**Primary metabolites in blood plasma of female diet-induced obese C57BL/6J mice given saline**

Female C57BL/6J mice were made obese on a 60% fat diet and then given daily intraperitoneal saline for 12 days, as the vehicle controls in a study of fibroblast growth factor 21 (FGF21). FGF21 is a hormone, mostly made by the liver, that acts on fat tissue and the brain to regulate energy balance. Plasma from trunk blood was collected at necropsy. Small polar metabolites were derivatized and measured by gas chromatography–time-of-flight mass spectrometry.

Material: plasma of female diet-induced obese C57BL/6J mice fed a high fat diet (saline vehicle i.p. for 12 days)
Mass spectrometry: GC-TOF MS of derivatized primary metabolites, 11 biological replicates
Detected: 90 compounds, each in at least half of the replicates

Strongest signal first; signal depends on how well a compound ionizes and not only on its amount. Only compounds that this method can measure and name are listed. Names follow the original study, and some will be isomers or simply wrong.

Glucose
Urea
Lactic acid
Alanine
Stearic acid
Oxalic acid
Phosphate
Cholesterol
Benzoic acid
Pyroglutamic acid
Glycerol
Citric acid
Glycine
Leucine
3-Hydroxybutyric acid
Palmitic acid
Serine
Isoleucine
Mannose
Pyrophosphate
Tyrosine
Lysine
Lauric acid
Hippuric acid
Pelargonic acid
myo-Inositol
Threonine
Glutamine
Nicotinic acid
Taurine
2-Ketoisocaproic acid
Parabanic acid
Ethanolamine
Oxamic acid
2-Aminobutyric acid
Pyruvic acid
Phenylalanine
Shikimic acid
Aminomalonic acid
Ornithine
1,3-Propanediol
Glutamic acid
Methionine
Glycolic acid
Malic acid
Glycerol 3-phosphate
Sorbitol
Oleic acid
Isocitric acid
Proline
Aspartic acid
Pseudouridine
Heptadecanoic acid
Hexuronic acid
IMP
3-Phosphoglyceric acid
AMP
Creatinine
Fumaric acid
Arachidonic acid
Octanol
Glyceric acid
Capric acid
2,4-Diaminobutyric acid
Phosphoenolpyruvic acid
2-Oxoglutaric acid
Threonic acid
Glucose 1-phosphate
Myristic acid
Uric acid
Succinic acid
Uracil
Allantoic acid
Indole-3-lactic acid
Thymidine
Erythritol
Linoleic acid
Thymine
Glucose 6-phosphate
Isothreonic acid
Tryptophan
Fucose
Isoribose
2-Hydroxyglutaric acid
Sucrose
Palmitoleic acid
2-Aminoadipic acid
Cysteine
Asparagine
Ribonic acid

Glucose and urea lead the list, followed by lactate and alanine, as expected for circulating fuels and nitrogen carriers in plasma. Free fatty acids such as stearic and palmitic acid and the ketone body 3-hydroxybutyrate are prominent, in keeping with a high-fat diet. Benzoic and shikimic acids probably come from the diet or gut microbes, and hippuric acid is the host's glycine conjugate of benzoate from those sources.